Neurospora crassa methionine--tRNA ligase (NCU07451)

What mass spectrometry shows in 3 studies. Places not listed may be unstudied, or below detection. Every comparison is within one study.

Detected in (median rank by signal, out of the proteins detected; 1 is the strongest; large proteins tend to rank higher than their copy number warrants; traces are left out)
mycelium — rank 290 of 3600 (1 study)
cultured cells — rank 350 of 3200 (2 studies, 190 to 520)
conidia — rank 540 of 3600 (1 study)